## LY96 (Lymphocyte antigen 96), Homo sapiens

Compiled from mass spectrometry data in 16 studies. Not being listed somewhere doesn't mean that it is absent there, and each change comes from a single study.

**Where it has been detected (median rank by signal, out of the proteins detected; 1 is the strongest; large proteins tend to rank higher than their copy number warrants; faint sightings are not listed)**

- saliva; #670 of 1000 (1 study)
- ovarian tumor; #3200 of 6400 (1 study)
- carotid atherosclerotic plaque; #3000 of 4400 (1 study)
- iPSC-derived macrophages; #4500 of 9100 (1 study)

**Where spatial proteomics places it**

- nucleus (UniProt gives secreted and extracellular space); NCI-H1975 cells, NCI-H2009 cells

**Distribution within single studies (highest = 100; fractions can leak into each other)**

- SUP-B15 cells 100, COG-LL-355h cells 76, COG-LL-394h cells 70, ALL-PO cells 69, down to RPMI-8402 cells 13

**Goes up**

- primary human coronary artery endothelial cells cultured for 7 days; 1% O2 vs 20% O2 for 7 days: quantified only in 1% O2 (n=5)
- human GSC456 glioblastoma stem cells; YRDC knockdown vs control knockdown, both in high threonine medium: 1.3× (n=4)
- secreted proteins in serum-free conditioned medium of human HS-5 bone marrow stromal cells; LYN knockout vs wild type: quantified only in LYN KO (n=3)
- proliferative early-passage human IMR90 lung fibroblasts; serum starvation (0.01% FBS, 1 day) vs complete medium: 1.9× (n=3)

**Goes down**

- extracellular vesicles isolated from human amniotic fluid; term vs second trimester gestation: 5.4× (n=6)
- human HCC827 lung adenocarcinoma cells; gefitinib-resistant HCC827/GR vs parental HCC827: 2.8× (n=3)
- human induced pluripotent stem cells 201B7 vs human dermal fibroblasts HDF1388 in culture; iPSC 201B7 vs parental dermal fibroblasts: quantified only in Fibroblasts (n=3)
- human iPSC-derived macrophages (KOLF2 line) differentiated in culture; LPS (24 h) vs unstimulated: 3.3× (n=3)
- conditioned medium of human LX-2 hepatic stellate cell line; TGF-β1 vs untreated: 1.5× (n=4)
- human MM.1S multiple myeloma cells; E14 (1 µM, 18 h) vs DMSO: 2.5× (n=4)
- in vitro polarized macrophages derived from blood monocytes of healthy donors; M1 polarization (LPS + IFN-gamma) vs M2 polarization (IL-4 + IL-13): quantified only in M2 macrophages (n=3)